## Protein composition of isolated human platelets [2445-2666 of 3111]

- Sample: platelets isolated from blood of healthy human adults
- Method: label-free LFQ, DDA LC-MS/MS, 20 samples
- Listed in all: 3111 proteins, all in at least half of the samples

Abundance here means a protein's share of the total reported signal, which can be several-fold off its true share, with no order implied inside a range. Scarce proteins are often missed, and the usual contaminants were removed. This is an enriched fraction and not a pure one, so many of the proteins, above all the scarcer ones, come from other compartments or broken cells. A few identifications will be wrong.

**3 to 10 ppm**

| symbol | name |
| --- | --- |
| ABCB7 | Iron-sulfur clusters transporter ABCB7, mitochondrial |
| ABHD12 | Lysophosphatidylserine lipase ABHD12 |
| ACAD8 | Isobutyryl-CoA dehydrogenase, mitochondrial |
| ACAP1 | Arf-GAP with coiled-coil, ANK repeat and PH domain-containing protein 1 |
| ACSBG1 | Long-chain-fatty-acid--CoA ligase ACSBG1 |
| ACSF3 | Malonate--CoA ligase ACSF3, mitochondrial |
| ACTL6A | Actin-like protein 6A |
| ACYP2 | Acylphosphatase-2 |
| AGO2 | Protein argonaute-2 |
| AGPAT3 | 1-acyl-sn-glycerol-3-phosphate acyltransferase gamma |
| AKT3 | RAC-gamma serine/threonine-protein kinase |
| ALCAM | CD166 antigen |
| ALG1 | Chitobiosyldiphosphodolichol beta-mannosyltransferase |
| ANP32A | Acidic leucine-rich nuclear phosphoprotein 32 family member A |
| AP3M1 | AP-3 complex subunit mu-1 |
| AP4M1 | AP-4 complex subunit mu-1 |
| ATG16L1 | Autophagy-related protein 16-1 |
| ATP6V0A2 | V-type proton ATPase 116 kDa subunit a 2 |
| ATP6V1D | V-type proton ATPase subunit D |
| ATP6V1F | V-type proton ATPase subunit F |
| ATP9B | Probable phospholipid-transporting ATPase IIB |
| BCAS3 | BCAS3 microtubule associated cell migration factor |
| BCAT2 | Branched-chain-amino-acid aminotransferase, mitochondrial |
| BCR | Breakpoint cluster region protein |
| BDNF | Neurotrophic factor BDNF precursor form |
| BLOC1S1 | Biogenesis of lysosome-related organelles complex 1 subunit 1 |
| C11orf68 | UPF0696 protein C11orf68 |
| C8A | Complement component C8 alpha chain |
| CASP2 | Caspase-2 |
| CASP7 | Caspase-7 |
| CBFB | Core-binding factor subunit beta |
| CC2D1B | Coiled-coil and C2 domain-containing protein 1B |
| CCDC9 | Coiled-coil domain-containing protein 9 |
| CDC27 | Cell division cycle protein 27 homolog |
| CDK2 | Cyclin-dependent kinase 2 |
| CIB1 | Calcium and integrin-binding protein 1 |
| CLEC11A | C-type lectin domain family 11 member A |
| CNOT9 | CCR4-NOT transcription complex subunit 9 |
| COG1 | Conserved oligomeric Golgi complex subunit 1 |
| COPS7B | COP9 signalosome complex subunit 7b |
| COQ3 | Ubiquinone biosynthesis O-methyltransferase, mitochondrial |
| CPEB4 | Cytoplasmic polyadenylation element-binding protein 4 |
| CRACR2A | EF-hand calcium-binding domain-containing protein 4B |
| CRTAP | Cartilage-associated protein |
| CSDE1 | Cold shock domain-containing protein E1 |
| CXCL3 | C-X-C motif chemokine 3 |
| CYBC1 | Cytochrome b-245 chaperone 1 |
| DENND1B | DENN domain-containing protein 1B |
| DHX9 | ATP-dependent RNA helicase A |
| DLG3 | Disks large homolog 3 |
| DNAJC9 | DnaJ homolog subfamily C member 9 |
| DNM3 | Dynamin-3 |
| DNMBP | Dynamin-binding protein |
| DYNLRB1 | Dynein light chain roadblock-type 1 |
| ECHDC1 | Ethylmalonyl-CoA decarboxylase |
| ECI2 | Enoyl-CoA delta isomerase 2 |
| EEF1E1 | Eukaryotic translation elongation factor 1 epsilon-1 |
| EEFSEC | Selenocysteine-specific elongation factor |
| EFEMP1 | EGF-containing fibulin-like extracellular matrix protein 1 |
| EIF2A | Eukaryotic translation initiation factor 2A |
| EIF3G | Eukaryotic translation initiation factor 3 subunit G |
| EOGT | EGF domain-specific O-linked N-acetylglucosamine transferase |
| ERMP1 | Endoplasmic reticulum metallopeptidase 1 |
| F13B | Coagulation factor XIII B chain |
| FAHD2A/FAHD2B | Oxaloacetate tautomerase FAHD2A, mitochondrial |
| FBXO7 | F-box only protein 7 |
| FHIT | Bis(5'-adenosyl)-triphosphatase |
| FHL3 | Four and a half LIM domains protein 3 |
| FLAD1 | FAD synthase |
| FMR1 | Fragile X messenger ribonucleoprotein 1 |
| FXR1 | RNA-binding protein FXR1 |
| GCSAML | Germinal center-associated signaling and motility-like protein |
| GDAP1 | Ganglioside-induced differentiation-associated protein 1 |
| GGA3 | ADP-ribosylation factor-binding protein GGA3 |
| GLA | Alpha-galactosidase A |
| GMPR2 | GMP reductase 2 |
| GNPAT | Dihydroxyacetone phosphate acyltransferase |
| GOLM2 | Protein GOLM2 |
| GOSR2 | Golgi SNAP receptor complex member 2 |
| GPR108 | Protein GPR108 |
| GSAP | Gamma-secretase-activating protein |
| GSTM4 | Glutathione S-transferase Mu 4 |
| GTDC1 | tRNA-queuosine alpha-mannosyltransferase |
| GTPBP1 | GTP-binding protein 1 |
| HEBP1 | Heme-binding protein 1 |
| HEBP2 | Heme-binding protein 2 |
| HINT3 | Adenosine 5'-monophosphoramidase HINT3 |
| HNRNPDL | Heterogeneous nuclear ribonucleoprotein D-like |
| HPS1 | BLOC-3 complex member HPS1 |
| HS2ST1 | Heparan sulfate 2-O-sulfotransferase 1 |
| HYCC1 | Hyccin |
| IDH3G | Isocitrate dehydrogenase [NAD] subunit gamma, mitochondrial |
| IGHG4 | Immunoglobulin heavy constant gamma 4 |
| IQGAP1 | Ras GTPase-activating-like protein IQGAP1 |
| IRS2 | Insulin receptor substrate 2 |
| ISOC2 | Isochorismatase domain-containing protein 2 |
| ITCH | E3 ubiquitin-protein ligase Itchy homolog |
| ITGA5 | Integrin alpha-5 |
| ITIH3 | Inter-alpha-trypsin inhibitor heavy chain H3 |
| ITM2B | Integral membrane protein 2B |
| ITSN1 | Intersectin-1 |
| JCAD | Junctional cadherin 5-associated protein |
| KCNA3 | Potassium voltage-gated channel subfamily A member 3 |
| KPNA6/KPNA5 | Importin subunit alpha-7 |
| L3HYPDH | Trans-3-hydroxy-L-proline dehydratase |
| LACTB2 | Endoribonuclease LACTB2 |
| LAT2 | Linker for activation of T-cells family member 2 |
| LGALS8 | Galectin-8 |
| LRRC40 | Leucine-rich repeat-containing protein 40 |
| LRRK1 | Leucine-rich repeat serine/threonine-protein kinase 1 |
| MAP1B | Microtubule-associated protein 1B |
| MAP3K4 | Mitogen-activated protein kinase kinase kinase 4 |
| MCCC1 | Methylcrotonoyl-CoA carboxylase subunit alpha, mitochondrial |
| MECR | Enoyl-[acyl-carrier-protein] reductase, mitochondrial |
| MICALL2 | MICAL-like protein 2 |
| MIX23 | Protein MIX23 |
| MOB2 | MOB kinase activator 2 |
| MPP7 | MAGUK p55 subfamily member 7 |
| MROH1 | Maestro heat-like repeat-containing protein family member 1 |
| MTMR14 | Phosphatidylinositol-3,5-bisphosphate 3-phosphatase MTMR14 |
| MVD | Diphosphomevalonate decarboxylase |
| MYG1 | MYG1 exonuclease |
| MYO6 | Unconventional myosin-VI |
| NAA16 | N-alpha-acetyltransferase 16, NatA auxiliary subunit |
| NAXD | ATP-dependent (S)-NAD(P)H-hydrate dehydratase |
| NDE1 | Nuclear distribution protein nudE homolog 1 |
| NECTIN2 | Nectin-2 |
| NEDD4 | E3 ubiquitin-protein ligase NEDD4 |
| NF2 | Merlin |
| NIF3L1 | NIF3-like protein 1 |
| NMI | N-myc-interactor |
| NRBF2 | Nuclear receptor-binding factor 2 |
| NUDCD2 | NudC domain-containing protein 2 |
| NUDT1 | Oxidized purine nucleoside triphosphate hydrolase |
| NUDT3 | Diphosphoinositol polyphosphate phosphohydrolase 1 |
| NUP54 | Nucleoporin p54 |
| ORAI1 | Calcium release-activated calcium channel protein 1 |
| ORMDL1 | ORM1-like protein 1 |
| OTUD7B | OTU domain-containing protein 7B |
| PAPSS1 | Bifunctional 3'-phosphoadenosine 5'-phosphosulfate synthase 1 |
| PCYT2 | Ethanolamine-phosphate cytidylyltransferase |
| PDCD5 | Programmed cell death protein 5 |
| PDCL3 | Phosducin-like protein 3 |
| PDGFD | Platelet-derived growth factor D |
| PDPK1/PDPK2P | 3-phosphoinositide-dependent protein kinase 1 |
| PDPR | Pyruvate dehydrogenase phosphatase regulatory subunit, mitochondrial |
| PEF1 | Peflin |
| PELO | Protein pelota homolog |
| PHKG2 | Phosphorylase b kinase gamma catalytic chain, liver/testis isoform |
| PIEZO1 | Piezo-type mechanosensitive ion channel component 1 |
| PIK3R6 | Phosphoinositide 3-kinase regulatory subunit 6 |
| PIKFYVE | 1-phosphatidylinositol 3-phosphate 5-kinase |
| PLEKHO1 | Pleckstrin homology domain-containing family O member 1 |
| PLOD1 | Procollagen-lysine,2-oxoglutarate 5-dioxygenase 1 |
| PNPT1 | Polyribonucleotide nucleotidyltransferase 1, mitochondrial |
| PPIL3 | Peptidyl-prolyl cis-trans isomerase-like 3 |
| PPOX | Protoporphyrinogen oxidase |
| PTGR1 | Prostaglandin reductase 1 |
| PTPRF | Receptor-type tyrosine-protein phosphatase F |
| PUDP | Pseudouridine-5'-phosphatase |
| QNG1 | Queuosine 5'-phosphate N-glycosylase/hydrolase |
| RAB31 | Ras-related protein Rab-31 |
| RAB9A | Ras-related protein Rab-9A |
| RALGAPB | Ral GTPase-activating protein subunit beta |
| RAPGEF2 | Rap guanine nucleotide exchange factor 2 |
| RCHY1 | RING finger and CHY zinc finger domain-containing protein 1 |
| RETREG2 | Reticulophagy regulator 2 |
| REXO2 | Oligoribonuclease, mitochondrial |
| RHBDF2 | Inactive rhomboid protein 2 |
| RPLP0/RPLP0P6 | Large ribosomal subunit protein uL10 |
| RPS28 | Small ribosomal subunit protein eS28 |
| RRAGA/RRAGB | Ras-related GTP-binding protein A |
| RRAGC | Ras-related GTP-binding protein C |
| SCO1 | Protein SCO1 homolog, mitochondrial |
| SDR39U1 | Epimerase family protein SDR39U1 |
| SERPINF2 | Alpha-2-antiplasmin |
| SIGIRR | Single Ig IL-1-related receptor |
| SIRT5 | NAD-dependent protein deacylase sirtuin-5, mitochondrial |
| SLC12A2 | Solute carrier family 12 member 2 |
| SLC25A13 | Electrogenic aspartate/glutamate antiporter SLC25A13, mitochondrial |
| SLC30A1 | Proton-coupled zinc antiporter SLC30A1 |
| SLC35E1 | Solute carrier family 35 member E1 |
| SLC6A4 | Sodium-dependent serotonin transporter |
| SMC2 | Structural maintenance of chromosomes protein 2 |
| SMDT1 | Essential MCU regulator, mitochondrial |
| SNX4 | Sorting nexin-4 |
| SNX8 | Sorting nexin-8 |
| SPART | Spartin |
| SPG7 | Mitochondrial inner membrane m-AAA protease component paraplegin |
| SPHK1 | Sphingosine kinase 1 |
| STAT2 | Signal transducer and activator of transcription 2 |
| STX17 | Syntaxin-17 |
| TAPT1 | Transmembrane anterior posterior transformation protein 1 homolog |
| TBL2 | Transducin beta-like protein 2 |
| TIA1 | Cytotoxic granule associated RNA binding protein TIA1 |
| TM9SF4 | Transmembrane 9 superfamily member 4 |
| TMED3 | Transmembrane emp24 domain-containing protein 3 |
| TMEM102 | Transmembrane protein 102 |
| TMEM245 | Transmembrane protein 245 |
| TMPPE | Transmembrane protein with metallophosphoesterase domain |
| TNFAIP8 | Tumor necrosis factor alpha-induced protein 8 |
| TOM1L1 | TOM1-like protein 1 |
| TOMM22 | Mitochondrial import receptor subunit TOM22 homolog |
| TRAPPC9 | Trafficking protein particle complex subunit 9 |
| TRIM40 | E3 ubiquitin ligase TRIM40 |
| TRPM4 | Transient receptor potential cation channel subfamily M member 4 |
| TTC38 | Tetratricopeptide repeat protein 38 |
| UBE2Q1 | Ubiquitin-conjugating enzyme E2 Q1 |
| UBE3A | Ubiquitin-protein ligase E3A |
| UBE3B | Ubiquitin-protein ligase E3B |
| UCK1 | Uridine-cytidine kinase 1 |
| UPF2 | Regulator of nonsense transcripts 2 |
| VAC14 | Protein VAC14 homolog |
| VBP1 | Prefoldin subunit 3 |
| VPS39 | Vam6/Vps39-like protein |
| VPS50 | Syndetin |
| VPS53 | Vacuolar protein sorting-associated protein 53 homolog |
| WASF3 | Actin-binding protein WASF3 |
| YBX1 | Y-box-binding protein 1 |
| YIPF5 | Protein YIPF5 |
| ZC3H7A | Zinc finger CCCH domain-containing protein 7A |
| ZFYVE19 | Abscission/NoCut checkpoint regulator |